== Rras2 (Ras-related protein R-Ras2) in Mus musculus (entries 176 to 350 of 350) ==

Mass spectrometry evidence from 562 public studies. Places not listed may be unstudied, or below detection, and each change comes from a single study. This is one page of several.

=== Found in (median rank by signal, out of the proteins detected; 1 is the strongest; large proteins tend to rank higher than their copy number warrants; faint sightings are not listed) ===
* pancreatic epithelial cells; rank 2600 of 5400 (1 study)
* 3T3-L1 adipocytes; rank 2000 of 3000 (1 study)
* iKras PDAC cells; rank 2600 of 5100 (1 study)
* KPK cells; rank 2200 of 3700 (1 study)
* intestinal organoids; rank 2700 of 5300 (2 studies, 2400 to 3000)
* B16-F10 cells; rank 3200 of 7400 (1 study)
* cortical GFP-negative cells; rank 2300 of 3900 (2 studies, 1700 to 3000)
* LM3 cells; rank 2800 of 5800 (1 study)
* B16 cells; rank 2800 of 5600 (1 study)
* MIN6 cells; rank 2000 of 3000 (1 study)
* muscle; rank 2200 of 3500 (2 studies, 2100 to 2400)
* colon; rank 2300 of 3700 (8 studies, middle half 2000 to 3400)
* embryo head; rank 3300 of 7400 (1 study)
* aorta; rank 2700 of 4800 (1 study)
* pluripotent stem cells; rank 3300 of 7000 (1 study)
* alveolar type 2 cells; rank 2400 of 3700 (1 study)
* Ba/F3 cells; rank 2900 of 5300 (2 studies, 2700 to 3100)
* cerebellum; rank 3300 of 6600 (5 studies, 1000 to 4400)
* sperm; rank 2700 of 4600 (2 studies, 2100 to 3300)
* liver; rank 3000 of 5400 (54 studies, middle half 2400 to 3600)
* dorsal root ganglion; rank 3600 of 7900 (3 studies, 1800 to 4500)
* ML-1 cells; rank 3400 of 7000 (1 study)
* cortical neurons (Mus musculus with West Nile virus); rank 2900 of 4800 (1 study)
* spermatocytes; rank 3500 of 7000 (1 study)
* cecum; rank 2700 of 4200 (1 study)
* colon epithelium (Mus musculus with Citrobacter rodentium); rank 3400 of 6300 (1 study)
* pancreatic islets; rank 4000 of 8500 (2 studies, 3300 to 4700)
* dentate gyrus; rank 3000 of 4700 (1 study)
* thalamus; rank 4200 of 8800 (1 study)
* cortex; rank 3300 of 5400 (2 studies, 2100 to 4600)
* jejunum; rank 4000 of 7600 (2 studies, 3700 to 4300)
* proximal colon; rank 3600 of 5900 (1 study)
* retinal progenitor cells; rank 3200 of 4700 (1 study)
* spinal cord macrophages; rank 4300 of 8400 (1 study)
* retina; rank 4100 of 7300 (3 studies, 3700 to 5200)
* ileum; rank 3800 of 6100 (1 study)
* neocortex; rank 3500 of 5100 (1 study)
* midbrain; rank 3400 of 5100 (1 study)
* ovary; rank 4000 of 6900 (2 studies, 3100 to 5000)
* distal colon; rank 3800 of 6000 (1 study)
* CGR8 cells; rank 3800 of 6000 (1 study)
* immortalized bone marrow-derived macrophages; rank 4100 of 6300 (1 study)
* neural stem cells; rank 4000 of 6000 (2 studies, 2000 to 6000)
* hypothalamus; rank 4400 of 7100 (3 studies, 2200 to 4500)
* spermatogonia; rank 4500 of 7300 (1 study)
* cultured microglia; rank 4900 of 7000 (1 study)
* spinal cord stem cell cultures; rank 5200 of 7700 (1 study)

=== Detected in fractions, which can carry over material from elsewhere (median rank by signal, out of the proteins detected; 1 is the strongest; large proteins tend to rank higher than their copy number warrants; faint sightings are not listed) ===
* T-cell blasts, T-cell immunological synaptosomes; rank 83 of 3300 (1 study)
* T-cell blasts, exosomes; rank 87 of 3100 (1 study)
* brain endothelial cells, extracellular vesicles; rank 220 of 4900 (1 study)
* GT1-7 cells, light organelle pellet; rank 200 of 3500 (1 study)
* HCA1 hepatocellular carcinoma cells, extracellular vesicles; rank 90 of 560 (1 study)
* C2C12 cells, nucleus; rank 290 of 5800 (1 study)
* E0771 LM2 cells, plasma membrane; rank 230 of 3300 (1 study)
* GT1-7 cells, mitochondria; rank 270 of 3400 (1 study)
* cytotoxic T cells, extracellular vesicles; rank 170 of 1100 (2 studies, 140 to 190)
* lung, extracellular vesicles; rank 290 of 2600 (1 study)
* dermal microvascular endothelial cells, extracellular vesicles; rank 340 of 3300 (1 study)
* brain, myelin; rank 230 of 1300 (2 studies, 190 to 260)
* induced regulatory T cells, cell surface; rank 330 of 2400 (1 study)
* small intestinal epithelial cells, membranes; rank 580 of 6400 (1 study)
* brain microvessels, microvascular fragments; rank 720 of 9100 (1 study)
* splenic dendritic cells, plasma membrane; rank 300 of 1400 (1 study)
* cerebral cortex, synaptoneurosomes; rank 770 of 8600 (1 study)
* C2C12 cells, cytoplasm; rank 700 of 6900 (1 study)
* cortical neuron neurites, neurites; rank 640 of 4500 (1 study)
* heart left ventricle, soluble fraction; rank 640 of 3800 (1 study)
* brain and spinal cord, myelin; rank 710 of 4400 (1 study)
* heart, membranes; rank 720 of 3800 (2 studies, 700 to 740)
* RAW264.7 cells, phagosomes; rank 620 of 2800 (1 study)
* brain, extracellular vesicles; rank 800 of 3700 (1 study)
* hepatic stellate cells, membranes; rank 840 of 3900 (1 study)
* striatum, synaptic membranes; rank 670 of 2400 (1 study)
* embryonic fibroblasts, membranes; rank 840 of 3700 (1 study)
* lung, nuclear extract; rank 1200 of 7400 (1 study)
* heart, mitochondria; rank 850 of 3000 (1 study)
* primary myoblasts, cytoplasm; rank 1000 of 3800 (1 study)
* hippocampus, synaptosomes; rank 1300 of 6400 (2 studies, 1000 to 1600)
* cortical neuron soma, soma; rank 1300 of 5800 (1 study)
* striatum, synaptosomes; rank 1700 of 7800 (1 study)
* small intestinal epithelial cells, cytosol; rank 1400 of 4900 (1 study)
* cerebral cortex, synaptosomes; rank 1600 of 6400 (2 studies, 1100 to 2200)

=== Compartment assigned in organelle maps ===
* plasma membrane; cortical neurons, primary neurons, liver, E14TG2a cells

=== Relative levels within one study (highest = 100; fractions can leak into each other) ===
* podocytes 100, mesangial cells 63, glomerular endothelial cells 23
* kidney 100, brain 72, liver 42
* kidney 100, brain 91, liver 56
* lung 100, heart 98, kidney 67, subcutaneous white adipose tissue 64, down to bone marrow 6
* sciatic nerve 100, dorsal spinal cord 82, dorsal root ganglion 40, paw skin 16
* hippocampus 100, septum 85, frontal cortex 76, olfactory bulb 68, down to cerebellum 33
* fractions of 4T1 cells: small extracellular vesicles 100, large extracellular vesicles 50, blebbisomes 27, motile vesicles 19, down to 2800 g pellet 16

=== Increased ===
* splenic CD23+ B cells from mice, purified and stimulated in vitro | TLR9 ligand added vs none, in wild-type B cells stimulated with anti-IgM and anti-CD40 | 1.8x (n=4)
* splenic CD23+ B cells from mice, purified and stimulated in vitro | TLR9 ligand added vs none, in Rock1 knockout B cells stimulated with anti-IgM and anti-CD40 | 1.7x (n=4)
* cytoplasmic fraction of bone marrow cells from INR leukemic mice co-cultured with bone marrow endothelial cells | Compound 27 Elovl1 inhibitor (5 days) vs vehicle | 1.6x (n=3)
* sorted CD45-intermediate B220-intermediate IgM-negative pro- and pre-B cell precursors from bone marrow of mice | leukemia with heterozygous mutant IL7R vs control pro/pre-B cells | 2.3x (n=3)
* C2C12 mouse myotubes | sorafenib vs DMSO | 1.5x (n=3)
* mouse embryonic fibroblasts and early iPSC colonies during reprogramming with Yamanaka factors | CYLD-deficient vs wild-type, day 3 of reprogramming | 1.7x (n=3)
* forepaws of mice | RDEB vs wild type, 3-4 weeks old | 2.8x (n=3)
* hearts of 26-day-old Bud23 fl/fl mice | Bud23 knockout (Mck-Cre) vs Cre-negative littermate control | 2.2x (n=3)
* NP-40 soluble fraction of left ventricles of 14-17 week old mice | Rbm20 P635L knock-in vs wild type | 1.5x (n=6)
* NP-40 soluble fraction of left ventricles of 14-17 week old mice | Rbm20 R636Q knock-in vs wild type | 1.5x (n=6)
* inguinal white adipose tissue of adult male C57BL/6J mice | high-fat diet-induced obesity vs chow-fed control | 1.6x (n=5)
* kidney of C57BL/6J mice | 4 weeks vs 1 week of age | 1.5x (n=10)
* Lin-negative leukemia stem cells sorted from spleens of leukemic mice | Slc6a6 (TauT) knockout vs wild type | 1.7x (n=5)
* liver of mice | liver-specific Lonp1 knockout vs wild type | 1.6x (n=3)
* liver of mice | long-acting glucagon analogue vs vehicle, chow diet | 1.7x (n=4)
* mouse embryonic fibroblast (MEF) cells | osmotic stress (sucrose 450 mosm/L, 24 h) vs control medium, both mock transfected | 2.2x (n=5)
* mouse embryonic fibroblast (MEF) cells | osmotic stress (sucrose 450 mosm/L, 24 h) vs control medium, both Bpgm knockdown | 2.2x (n=5)
* polysome fraction from neocortex of CD-1 mice | E17 vs E15.5 | 1.7x (n=3)
* mouse NIH-3T3 fibroblasts | valinomycin with oleic acid vs valinomycin alone | 1.7x (n=3)
* oocytes isolated from mouse ovaries | postnatal day 5 vs day 2 | 2.3x (n=6)
* oocytes isolated from mouse ovaries | postnatal day 10 vs day 5 | 1.6x (n=6)
* sciatic nerve of C57BL/6J mice | 14-week-old vs 4-week-old females | 1.9x (n=3)
* spleen of C57BL/6J mice | 4 weeks vs 1 week of age | 2.6x (n=10)

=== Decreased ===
* secreted proteins in concentrated culture supernatant of mouse 9091 pancreatic cancer cells | trametinib plus nintedanib (3 days) vs untreated | 2x (n=3)
* aorta arch of adult male Ldlr-/- mice | high-fat diet vs normal chow diet | 1.6x (n=5)
* primary B cells from mouse lymph nodes | activated vs naive | 1.6x (n=3)
* B cells purified from lymph nodes of adult C57BL/6 mice | anti-IgM (40 h) vs naive | 1.5x (n=3)
* B cells purified from lymph nodes of adult C57BL/6 mice | anti-IgM + anti-CD40 (40 h) vs naive | 1.5x (n=3)
* B cells purified from lymph nodes of adult C57BL/6 mice | anti-IgM + anti-CD40 + IL-4 (40 h) vs naive | 2x (n=3)
* B cells purified from lymph nodes of adult C57BL/6 mice | anti-IgM + IL-4 (40 h) vs naive | 2.1x (n=3)
* brain of mice | aged vs postnatal day 25 | 5.3x (n=3)
* C2C12 mouse myoblast cells | Zbed6 knockout vs wild type | 2.9x
* C2C12 mouse myoblast cell lysates | Igf2 GGCT motif deletion vs wild type | 2.8x
* activated CD8+ T cells from mice | NAE1 knockout vs wild type | 1.8x (n=4)
* decellularized extracellular matrix of colon from mice | DSS colitis day 10 vs healthy | 1.6x (n=5)
* EpCAM+ colonic epithelial cells sorted from distal colon of C57BL/6 mice | wild-type C. rodentium-attached cells (6 dpi) vs uninfected | 1.7x (n=3)
* EpCAM+ colonic epithelial cells sorted from distal colon of C57BL/6 mice | CRM12 C. rodentium-attached cells (6 dpi) vs uninfected | 1.6x (n=3)
* mouse embryonic fibroblasts and early iPSC colonies during reprogramming with Yamanaka factors | day 3 vs day 0 of reprogramming, wild-type | 1.8x (n=3)
* mouse embryonic fibroblasts and early iPSC colonies during reprogramming with Yamanaka factors | day 3 vs day 0 of reprogramming, CYLD-deficient | 1.7x (n=3)
* mouse embryonic stem cell-derived gastruloids | 48 h vs 0 h | 1.6x (n=3)
* mouse embryonic stem cell-derived gastruloids | 72 h vs 0 h | 2x (n=3)
* mouse embryonic stem cell-derived gastruloids | 96 h vs 0 h | 2.1x (n=3)
* mouse embryonic stem cell-derived gastruloids | 120 h vs 0 h | 2.2x (n=3)
* medium conditioned for 24 h by gonadal white adipose tissue adipocytes from high-fat-diet-fed mice | medium from Atg7 knockout adipocytes vs medium from wild type adipocytes, both on high-fat diet | 2.4x (n=4)
* left ventricular heart tissue of mice with cardiomyocyte-selective Rhot1/2 deletion or controls | cardiomyocyte Rhot1/2 knockout vs control, at 4 weeks of age | 1.6x (n=6)
* conditioned medium (secretome) of cultured wild-type mouse hepatocytes | TGFB1 vs untreated, in wild-type hepatocytes | 1.6x (n=4)
* hippocampus of 10-week-old male mice | CMTR1 conditional knockout (Emx1-Cre) vs wild type | 1.3x (n=4)
* organic phase (non-RNA-bound) protein fraction (OOPS) of mouse iKras pancreatic ductal adenocarcinoma cells | Kras G12D induction (doxycycline 24 h) vs uninduced | 1.8x (n=8)
* intestinal epithelial cells isolated from the colon of mice | wild-type Citrobacter rodentium infection vs uninfected | 1.3x (n=2)
* mitochondria isolated from liver of adult C3H/HeJ mice | DEN-induced tumor vs saline-treated liver | 2.9x (n=8)
* mitochondria isolated from liver of adult C3H/HeJ mice | DEN-induced tumor vs nontumor tissue of DEN-treated mice | 2.7x (n=9)
* lung tissue of mice | bleomycin-induced fibrosis at day 28 vs healthy day 0 | 1.5x (n=4)
* lung of adult C57BL/6J mice | bleomycin (21 days) vs PBS, in wild type | 1.4x (n=3)
* CD11b-positive microglia isolated from cerebrum of mice | APP NL-G-F knock-in vs wild type, 12 months old | 1.7x (n=3)
* mouse NIH-3T3 fibroblasts | valinomycin vs vehicle | 2.3x (n=3)
* sorted male germ cells from mouse testis | zygotene vs leptotene spermatocytes | 3.3x (n=3)
* synaptic membrane fraction from striatum of mice | glutamatergic neuron-specific Fbxo7 knockout vs wild type | 1.7x (n=3)

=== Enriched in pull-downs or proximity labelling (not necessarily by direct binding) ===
* anti-Caveolin3 pull-downs from mouse cardiomyocyte cell culture vs anti-IgG pull-downs from mouse cardiomyocyte cell culture | Caveolin3 pull-down vs IgG control | 3.7x (n=6)
* anti-V5 immunoprecipitates from mouse embryonic fibroblasts expressing V5-tagged ETV1 | V5-ETV1 anti-V5 pull-down vs V5 peptide-competed control | 4.6x (n=2)
* anti-FLAG pull-downs from conditionally immortalized mouse podocytes (hsMPs) expressing 3XFLAG-tagged protein | 3XFLAG-TAZ pull-down vs 3XFLAG-Ruby pull-down | quantified only in TAZ bait (n=5)

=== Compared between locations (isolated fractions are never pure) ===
* extracellular vesicles from mouse 4T1 breast cancer cells | MoVes vs small EVs | 4.6x lower (n=3)
* extracellular vesicles from mouse 4T1 breast cancer cells | MoVes vs large EVs | 3x lower (n=3)
* Mus musculus | brain capillary fraction vs whole brain lysate | 3.8x lower (n=4)
* Mus musculus | isolated brain endothelial cells vs full brain tissue | 3.3x higher (n=4)
* Mus musculus | cerebellum vs frontal cortex | 2.2x lower (n=8)
* Mus musculus | dorsal spinal cord vs dorsal root ganglia | 2x higher (n=6)
* Mus musculus | kidney vs brain | 1.4x higher (n=2)
* Mus musculus nuclear extract | kidney vs liver, ZT4 | 3.8x higher (n=3)
* Mus musculus nuclear extract | kidney vs liver, ZT7 | 2.4x higher (n=3)
* Mus musculus nuclear extract | kidney vs liver, ZT10 | 3x higher (n=3)
* Mus musculus | liver vs brain | 1.7x lower (n=2)
* Mus musculus | liver vs brain | 1.6x lower (n=2)
* Mus musculus | lung vs kidney | 1.6x higher (n=3)
* Mus musculus nuclear extract | lung vs liver, ZT7 | 9.3x higher (n=3)
* Mus musculus nuclear extract | lung vs liver, ZT10 | 6.3x higher (n=3)
* Mus musculus | mesangial cells vs endothelial cells | 2.8x higher (n=5)
* Mus musculus | podocytes vs endothelial cells | 4.4x higher (n=5)
* Mus musculus T-cell blasts | TIS vs parental cell lysate | 61x higher (n=3)
* Mus musculus T-cell blasts | exosomes vs parental cell lysate | 79x higher (n=3)
* Mus musculus T-cell blasts | TIS vs parental cell lysate | 85x higher (n=3)
* Mus musculus T-cell blasts | exosomes vs parental cell lysate | 24x higher (n=3)
* Mus musculus T-cell blasts | CD8+ vs CD4+ T-cell blast lysate | 1.6x higher (n=3)

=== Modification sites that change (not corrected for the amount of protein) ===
* S10 phosphorylation (P62071): cortex of 4-6 week-old mice | TrkC D240A;D242A knock-in vs wild type | 1.3x higher (n=4)
* S186 phosphorylation (P62071): mouse NMuMG mammary epithelial cells stably expressing the indicated construct | Fgfr2 lacking exon 18 overexpression vs GFP | 1.7x lower (n=4)
* S186 phosphorylation (P62071): mouse NMuMG mammary epithelial cells stably expressing the indicated construct | Fgfr2 lacking exon 18 fused to Bicc1 vs full-length Fgfr2 fused to Bicc1 | 1.5x lower (n=3)